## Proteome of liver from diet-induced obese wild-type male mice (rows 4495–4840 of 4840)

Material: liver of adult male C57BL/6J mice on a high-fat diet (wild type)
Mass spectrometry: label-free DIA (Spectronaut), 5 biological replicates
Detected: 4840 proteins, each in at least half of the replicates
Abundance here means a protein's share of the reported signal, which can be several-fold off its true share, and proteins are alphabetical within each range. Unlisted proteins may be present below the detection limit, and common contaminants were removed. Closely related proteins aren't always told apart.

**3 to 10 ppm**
ATP-binding cassette sub-family B member 6 (Abcb6)
ATP-binding cassette sub-family D member 1 (Abcd1)
Actin-binding LIM protein 3 (Ablim3)
Adiponectin receptor protein 2 (Adipor2)
Androgen-induced gene 1 protein (Aig1)
A-kinase anchor protein 8-like (Akap8l)
Alpha-1,2-mannosyltransferase ALG9 (Alg9)
AP-4 complex subunit mu-1 (Ap4m1)
Set1/Ash2 histone methyltransferase complex subunit ASH2 (Ash2l)
Ataxin-1 (Atxn1)
Beta-1,3-glucosyltransferase (B3glct)
Biorientation of chromosomes in cell division protein 1-like 1 (Bod1l)
Integrator complex assembly factor BRAT1 (Brat1)
Bromodomain-containing protein 4 (Brd4)
CARD domain-containing protein (Card6)
Collagen alpha-6(VI) chain (Col6a6)
COP9 signalosome complex subunit 7b (Cops7b)
Cleavage and polyadenylation specificity factor subunit 1 (Cpsf1)
Cleavage and polyadenylation specificity factor subunit 3 (Cpsf3)
Cytoplasmic tRNA 2-thiolation protein 2 (Ctu2)
Ubiquitin carboxyl-terminal hydrolase CYLD (Cyld)
DDB1- and CUL4-associated factor 6 (Dcaf6)
ATP-dependent RNA helicase DDX39A (Ddx39a)
Protein DENND6A (Dennd6a)
Diacylglycerol O-acyltransferase 2 (Dgat2)
RNA helicase (Dhx16)
DIS3-like exonuclease 1 (Dis3l)
Protein DOP1A (Dop1a)
Protein C-mannosyl-transferase DPY19L1 (Dpy19l1)
Dihydropyrimidinase-related protein 3 (Dpysl3)
tRNA-dihydrouridine(16/17) synthase [NAD(P)(+)]-like (Dus1l)
Segment polarity protein dishevelled homolog DVL-3 (Dvl3)
Egl nine homolog 1 (Egln1)
Laforin (Epm2a)
Transcription factor ETV6 (Etv6)
Phenylalanine--tRNA ligase, mitochondrial (Fars2)
F-box/LRR-repeat protein 15 (Fbxl15)
FYVE, RhoGEF and PH domain-containing protein 4 (Fgd4)
FHF complex subunit HOOK interacting protein 2A (Fhip2a)
Isoform of Q9WVR4, Fragile X mental retardation syndrome-related protein 2 (Fxr2)
Alpha-galactosidase A (Gla)
Guanine nucleotide-binding protein subunit beta-4 (Gnb4)
Nucleolar GTP-binding protein 2 (Gnl2)
Vasculin (Gpbp1)
G-patch domain and KOW motifs-containing protein (Gpkow)
Neuronal membrane glycoprotein M6-a (Gpm6a)
Golgi pH regulator (Gpr89)
Histone deacetylase 2 (Hdac2)
HEAT repeat-containing protein 1 (Heatr1)
Protein HEXIM2 (Hexim2)
Inactive hydroxysteroid dehydrogenase-like protein 1 (Hsdl1)
Integrator complex subunit 6 (Ints6)
Iron-sulfur cluster assembly 1 homolog, mitochondrial (Isca1)
Integrin alpha-7 (Itga7)
Probable JmjC domain-containing histone demethylation protein 2C (Jmjd1c)
BTB/POZ domain-containing protein KCTD12 (Kctd12)
Importin subunit alpha-5 (Kpna1)
Importin subunit alpha-7 (Kpna6)
LanC-like protein 2 (Lancl2)
Leucine-rich repeats and immunoglobulin-like domains protein 1 (Lrig1)
U6 snRNA-associated Sm-like protein LSm3 (Lsm3)
U6 snRNA-associated Sm-like protein LSm6 (Lsm6)
Macrophage immunometabolism regulator (Macir)
Melanoma-associated antigen D1 (Maged1)
Mannosyl-oligosaccharide 1,2-alpha-mannosidase IB (Man1a2)
Mitogen-activated protein kinase 14 (Mapk14)
Mitogen-activated protein kinase 3 (Mapk3)
Methyl-CpG-binding domain protein 2 (Mbd2)
Major facilitator superfamily domain-containing protein 10 (Mfsd10)
Uncharacterized protein CXorf38 homolog (MGI:1916405)
Mid1-interacting protein 1 (Mid1ip1)
Muskelin (Mkln1)
Myeloid leukemia factor 2 (Mlf2)
MMS19 nucleotide excision repair protein homolog (Mms19)
MAGUK p55 subfamily member 7 (Mpp7)
Large ribosomal subunit protein uL18m (Mrpl18)
DNA mismatch repair protein Msh2 (Msh2)
Translation initiation factor IF-3, mitochondrial (Mtif3)
Phosphatidylinositol-3,5-bisphosphate 3-phosphatase MTMR3 (Mtmr3)
Nck-associated protein 1-like (Nckap1l)
Bifunctional heparan sulfate N-deacetylase/N-sulfotransferase 1 (Ndst1)
Serine/threonine-protein kinase Nek9 (Nek9)
Nuclear factor 1 C-type (Nfic)
Neurogenic locus notch homolog protein 2 (Notch2)
Nucleoporin NUP188 (Nup188)
Nuclear pore complex protein Nup214 (Nup214)
Oxidation resistance protein 1 (Oxr1)
Putative monooxygenase p33MONOX (P33monox)
Phosphofurin acidic cluster sorting protein 1 (Pacs1)
Phosphoprotein associated with glycosphingolipid-enriched microdomains 1 (Pag1)
Protein mono-ADP-ribosyltransferase PARP14 (Parp14)
Protein polybromo-1 (Pbrm1)
Protein piccolo (Pclo)
Phosducin-like protein (Pdcl)
Peroxisome biogenesis factor 10 (Pex10)
Phosphatidylinositol 4-kinase type 2-alpha (Pi4k2a)
Phosphatidylinositol 4,5-bisphosphate 3-kinase catalytic subunit alpha isoform (Pik3ca)
Perilipin-4 (Plin4)
DNA-directed RNA polymerase III subunit RPC5 (Polr3e)
Processing of 1, ribonuclease P/MRP family, (S. cerevisiae) (Pop1)
Peptidyl-prolyl cis-trans isomerase H (Ppih)
Serine/threonine-protein phosphatase PP1-beta catalytic subunit (Ppp1cb)
Phostensin (Ppp1r18)
Protein arginine N-methyltransferase 1 (Prmt1)
Isoform of Q8CIG8, Protein arginine N-methyltransferase 5 (Prmt5)
Prospero homeobox protein 1 (Prox1)
Proline-rich protein 12 (Prr12)
Prostaglandin F2 receptor negative regulator (Ptgfrn)
Glutaminyl-peptide cyclotransferase-like protein (Qpctl)
Ras-related protein Rab-12 (Rab12)
Ral GTPase-activating protein subunit alpha-2 (Ralgapa2)
CapZ-interacting protein (Rcsd1)
Retinol dehydrogenase 13 (Rdh13)
Ribosomal oxygenase 1 (Riox1)
Required for meiotic nuclear division protein 1 homolog (Rmnd1)
E3 ubiquitin-protein ligase RING2 (Rnf2)
E3 ubiquitin-protein ligase RNF31 (Rnf31)
Ribose-5-phosphate isomerase (Rpia)
RRP12-like protein (Rrp12)
SR-related and CTD-associated factor 4 (Scaf4)
Protein-associating with the carboxyl-terminal domain of ezrin (Scyl3)
Serine hydrolase-like protein (Serhl)
Swi5-dependent recombination DNA repair protein 1 homolog (Sfr1)
Protein Shroom1 (Shroom1)
Paired amphipathic helix protein Sin3b (Sin3b)
Monocarboxylate transporter 2 (Slc16a7)
Sphingomyelin phosphodiesterase 4 (Smpd4)
Histone-lysine N-methyltransferase SMYD3 (Smyd3)
Serine/arginine repetitive matrix protein 1 (Srrm1)
Protein phosphatase Slingshot homolog 2 (Ssh2)
Sulfotransferase (Sult5a1)
F-box-like/WD repeat-containing protein TBL1X (Tbl1x)
Tudor domain-containing protein 3 (Tdrd3)
Testis-expressed protein 10 (Tex10)
Transcription factor EB (Tfeb)
THO complex subunit 6 homolog (Thoc6)
Transmembrane protein 102 (Tmem102)
Trimeric intracellular cation channel type B (Tmem38b)
DNA topoisomerase 3-beta-1 (Top3b)
Tumor protein p53-inducible protein 11 (Trp53i11)
Ubiquitin-conjugating enzyme E2 Q1 (Ube2q1)
E3 ubiquitin-protein ligase UBR3 (Ubr3)
Protein unc-45 homolog A (Unc45a)
Vascular endothelial zinc finger 1 (Vezf1)
WASH complex subunit 1 (Washc1)
Ribosome biogenesis protein WDR12 (Wdr12)
WD repeat-containing protein 81 (Wdr81)
NEDD4-like E3 ubiquitin-protein ligase WWP1 (Wwp1)
Zinc finger CCCH domain-containing protein 13 (Zc3h13)
Zinc finger CCCH type-containing 7B (Zc3h7b)
Zinc finger CCCH domain-containing protein 8 (Zc3h8)
Abscission/NoCut checkpoint regulator (Zfyve19)

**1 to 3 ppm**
Alanine--tRNA ligase, mitochondrial (Aars2)
Disintegrin and metalloproteinase domain-containing protein 17 (Adam17)
Uncharacterized aarF domain-containing protein kinase 5 (Adck5)
AFG1-like ATPase (Afg1l)
Protein argonaute-3 (Ago3)
1-acyl-sn-glycerol-3-phosphate acyltransferase delta (Agpat4)
Anaphase-promoting complex subunit 1 (Anapc1)
Protein angel homolog 2 (Angel2)
Amyloid-beta precursor protein (App)
Rho GTPase-activating protein 12 (Arhgap12)
Autophagy-related protein 9A (Atg9a)
Late secretory pathway protein AVL9 homolog (Avl9)
Bms1-type G domain-containing protein (Bms1)
BolA-like protein 3 (Bola3)
BRI3-binding protein (Bri3bp)
BRO1 domain-containing protein BROX (Brox)
Splicing factor Cactin (Cactin)
Coiled-coil domain-containing protein 12 (Ccdc12)
Cyclin-dependent kinase 12 (Cdk12)
CCAAT/enhancer-binding protein beta (Cebpb)
Charged multivesicular body protein 1B1 (Chmp1b1)
CKLF-like MARVEL transmembrane domain-containing protein 4 (Cmtm4)
Metal transporter CNNM3 (Cnnm3)
CCR4-NOT transcription complex subunit 3 (Cnot3)
COMM domain-containing protein 4 (Commd4)
COMM domain-containing protein 7 (Commd7)
Cytoplasmic polyadenylation element-binding protein 3 (Cpeb3)
Death-associated protein kinase 1 (Dapk1)
Probable ATP-dependent RNA helicase DDX49 (Ddx49)
Probable ATP-dependent RNA helicase DDX56 (Ddx56)
GATOR1 complex protein DEPDC5 (Depdc5)
Diacylglycerol kinase theta (Dgkq)
Dehydrogenase/reductase SDR family member 13 (Dhrs13)
Disks large homolog 2 (Dlg2)
Dedicator of cytokinesis protein 4 (Dock4)
Dedicator of cytokinesis protein 6 (Dock6)
Dolichol-phosphate mannosyltransferase subunit 3 (Dpm3)
Histone-lysine N-methyltransferase EHMT2 (Ehmt2)
Interferon-induced, double-stranded RNA-activated protein kinase (Eif2ak2)
Ethanolamine kinase 2 (Etnk2)
Exosome complex component RRP4 (Exosc2)
Exosome complex component RRP40 (Exosc3)
Protein FAM76A (Fam76a)
Isoform of P58462, Fork-head domain-containing protein (Foxp1)
Folylpolyglutamate synthase, mitochondrial (Fpgs)
Glutaminase kidney isoform, mitochondrial (Gls)
Glutamate receptor-interacting protein 1 (Grip1)
GTP-binding protein 1 (Gtpbp1)
Interferon-induced very large GTPase 1 (Gvin1)
HEAT repeat-containing protein 5A (Heatr5a)
Homocysteine-responsive endoplasmic reticulum-resident ubiquitin-like domain member 1 protein (Herpud1)
Helicase-like transcription factor (Hltf)
Hepatocyte nuclear factor 1-alpha (Hnf1a)
Serine protease hepsin (Hpn)
IgE-binding protein (Iap)
Isoform of Q91YE6, Importin N-terminal domain-containing protein (Ipo9)
Inositol-3-phosphate synthase 1 (Isyna1)
E3 ubiquitin-protein ligase Itchy (Itch)
KICSTOR complex protein ITFG2 (Itfg2)
Histone acetyltransferase KAT8 (Kat8)
ER lumen protein-retaining receptor 2 (Kdelr2)
Importin subunit alpha-1 (Kpna2)
Laminin subunit alpha-5 (Lama5)
Isoform of P97386, DNA ligase (Lig3)
LIM and calponin homology domains-containing protein 1 (Limch1)
Leucyl-cystinyl aminopeptidase (Lnpep)
Complex III assembly factor LYRM7 (Lyrm7)
Isoform of P20357, Microtubule-associated protein (Map2)
NAD-dependent malic enzyme, mitochondrial (Me2)
Splicing factor C9orf78 homolog (MGI:2385132)
Large ribosomal subunit protein uL2m (Mrpl2)
Small ribosomal subunit protein bS6m (Mrps6)
Hepatocyte growth factor-like protein (Mst1)
Unconventional myosin-IXb (Myo9b)
N-alpha-acetyltransferase 40 (Naa40)
Nucleoporin NDC1 (Ndc1)
Negative elongation factor E (Nelfe)
Isoform of P97798, Neogenin (Neo1)
Neurofibromin (Nf1)
Neutrophilic granule protein (Ngp)
Nicotinamide/nicotinic acid mononucleotide adenylyltransferase 1 (Nmnat1)
Nitric oxide synthase-interacting protein (Nosip)
Neurogenic locus notch homolog protein 1 (Notch1)
Nuclear receptor-binding protein (Nrbp1)
tRNA (cytosine(72)-C(5))-methyltransferase NSUN6 (Nsun6)
Nucleobindin-2 (Nucb2)
ADP-ribose glycohydrolase OARD1 (Oard1)
Prolyl 3-hydroxylase OGFOD1 (Ogfod1)
OTU domain-containing protein 7B (Otud7b)
Succinyl-CoA:3-ketoacid coenzyme A transferase 1, mitochondrial (Oxct1)
Phosphofurin acidic cluster sorting protein 2 (Pacs2)
Protocadherin-19 (Pcdh19)
Protein RRP5 homolog (Pdcd11)
[Pyruvate dehydrogenase (acetyl-transferring)] kinase isozyme 4, mitochondrial (Pdk4)
Protein PET117 homolog, mitochondrial (Pet117)
Peroxisomal membrane protein PEX13 (Pex13)
Peroxisomal targeting signal 2 receptor (Pex7)
Plexin-D1 (Plxnd1)
DNA polymerase subunit gamma-2 (Polg2)
Peroxisome proliferator-activated receptor alpha (Ppara)
Peptidyl-prolyl cis-trans isomerase C (Ppic)
Inositol hexakisphosphate and diphosphoinositol-pentakisphosphate kinase 1 (Ppip5k1)
Protein phosphatase 1 regulatory subunit 14A (Ppp1r14a)
3222402P14Rik protein (Ppp2r3a)
Phosphatidylinositol 3,4,5-trisphosphate-dependent Rac exchanger 1 protein (Prex1)
Protein arginine N-methyltransferase 7 (Prmt7)
Protein arginine N-methyltransferase 9 (Prmt9)
Mitochondrial ribonuclease P catalytic subunit (Prorp)
Protein prenyltransferase alpha subunit repeat-containing 1 (Ptar1)
Tyrosine-protein phosphatase non-receptor type 3 (Ptpn3)
Pumilio homolog 2 (Pum2)
PX domain-containing protein kinase-like protein (Pxk)
Ras-related protein Rab-24 (Rab24)
Guanine nucleotide exchange factor MSS4 (Rabif)
Isoform of Q3UHC1, Rap guanine nucleotide exchange factor (GEF) 1 (Rapgef1)
Ribosomal biogenesis factor (Rbis)
RNA-binding protein 47 (Rbm47)
Reticulocalbin-3 (Rcn3)
Ras and Rab interactor 3 (Rin3)
RNA-binding region-containing protein 3 (Rnpc3)
Ras-responsive element-binding protein 1 (Rreb1)
Protein S100-A4 (S100a4)
Serum amyloid A-1 protein (Saa1)
SAM and SH3 domain-containing protein 1 (Sash1)
Myotubularin-related protein 13 (Sbf2)
Sentrin-specific protease 7 (Senp7)
Glia-derived nexin (Serpine2)
Mitochondrial nicotinamide adenine dinucleotide transporter SLC25A51 (Slc25a51)
Long-chain fatty acid transport protein 1 (Slc27a1)
Calcium/manganese antiporter SLC30A10 (Slc30a10)
SWI/SNF-related matrix-associated actin-dependent regulator of chromatin subfamily E member 1 (Smarce1)
Guanine nucleotide exchange protein SMCR8 (Smcr8)
SNARE-associated protein Snapin (Snapin)
Son of sevenless homolog 2 (Sos2)
SPATS2-like protein (Spats2l)
Signal peptide peptidase-like 2A (Sppl2a)
B30.2/SPRY domain-containing protein (Spryd3)
StAR-related lipid transfer protein 7, mitochondrial (Stard7)
Spermatid perinuclear RNA-binding protein (Strbp)
Small ubiquitin-related modifier 3 (Sumo3)
SUN domain-containing protein 1 (Sun1)
FACT complex subunit SPT16 (Supt16h)
SUZ RNA-binding domain-containing (Szrd1)
Tafazzin (Tafazzin)
Threonine--tRNA ligase, mitochondrial (Tars2)
F-box-like/WD repeat-containing protein TBL1XR1 (Tbl1xr1)
Transcription factor 20 (Tcf20)
Transferrin receptor protein 1 (Tfrc)
tRNA (32-2'-O)-methyltransferase regulator THADA (Thada)
Transmembrane and coiled-coil domain protein 3 (Tmcc3)
Isoform of Q9R0Q3, GOLD domain-containing protein (Tmed2)
Protein O-mannosyl-transferase TMTC3 (Tmtc3)
Tenascin (Tnc)
Tensin-3 (Tns3)
Trafficking protein particle complex subunit 13 (Trappc13)
tRNA (guanine(27)-N(2))-dimethyltransferase (Trmt1l)
tRNA (adenine(58)-N(1))-methyltransferase non-catalytic subunit TRM6 (Trmt6)
Hamartin (Tsc1)
Isoform of Q61037, Rap-GAP domain-containing protein (Tsc2)
Tetratricopeptide repeat protein 7A (Ttc7a)
Non-receptor tyrosine-protein kinase TYK2 (Tyk2)
Uracil phosphoribosyltransferase homolog (Uprt)
Ubiquitin carboxyl-terminal hydrolase 3 (Usp3)
U3 small nucleolar RNA-associated protein 14 homolog A (Utp14a)
Vesicle-associated membrane protein 4 (Vamp4)
VPS35 endosomal protein-sorting factor-like (Vps35l)
Vacuolar protein sorting-associated protein 53 homolog (Vps53)
WW domain-binding protein 4 (Wbp4)
WD repeat-containing protein 18 (Wdr18)
WAS/WASL-interacting protein family member 3 (Wipf3)
Pre-mRNA-splicing regulator WTAP (Wtap)
NEDD4-like E3 ubiquitin-protein ligase WWP2 (Wwp2)
Exportin-4 (Xpo4)
Y-box-binding protein 3 (Ybx3)
Protein YIF1B (Yif1b)
YTH domain-containing protein 1 (Ythdc1)
Isoform of Q3TDV8, SCAN box domain-containing protein (Zfp444)
Zinc finger protein 825 (Zfp825)
Protrudin (Zfyve27)
Zinc finger and SCAN domain-containing protein 26 (Zscan26)

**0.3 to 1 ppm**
Anaphase-promoting complex subunit 7 (Anapc7)
Bone morphogenetic protein 1 (Bmp1)
Coiled-coil domain-containing protein 43 (Ccdc43)
Cilia- and flagella-associated protein 418 (Cfap418)
Nucleolar protein 10 (Nol10)
Nucleolar protein 14 (Nop14)
Homeobox protein PKNOX1 (Pknox1)
Ras-related protein Rab-33B (Rab33b)
Histone-lysine N-methyltransferase Smyd1 (Smyd1)
Son of sevenless homolog 1 (Sos1)
Seminal vesicle secretory protein 2 (Svs2)
Ubiquitin carboxyl-terminal hydrolase 40 (Usp40)
Zinc finger protein 318 (Znf318)

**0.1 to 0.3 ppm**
Zinc finger protein with KRAB and SCAN domains 1 (Zkscan1)